ymfF – Probable inactive metalloprotease YmfF, Bacillus subtilis

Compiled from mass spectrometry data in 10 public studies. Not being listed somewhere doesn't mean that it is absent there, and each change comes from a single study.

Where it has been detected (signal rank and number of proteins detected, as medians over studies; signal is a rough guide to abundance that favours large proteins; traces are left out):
* spores and germinating cells: no. 83 of 1500 (1 study)
* spores: no. 150 of 1500 (2 studies)
* pellicle biofilm: no. 700 of 2500 (1 study)
* cultured cells: no. 580 of 1700 (6 studies, 160 to 1100)

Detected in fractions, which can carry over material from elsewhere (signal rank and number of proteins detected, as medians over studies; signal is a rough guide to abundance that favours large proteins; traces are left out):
* cultured cells, soluble fraction: no. 320 of 1700 (1 study)

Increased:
* Bacillus subtilis PY79 wild-type cells | 3% ethanol (60 min) vs untreated | 3.3× (n=3)
* Bacillus subtilis PY79 cells with clean deletion of rsbRA-rsbS and all other stressosome components | 3% ethanol (60 min) vs untreated, in stressosome deletion strain | 3× (n=3)
* Bacillus subtilis PY79 cells with stop codons in rsbRA and rsbS and deletion of other stressosome components | 3% ethanol (60 min) vs untreated, in rsbRA/rsbS stop-codon strain | 3.2× (n=3)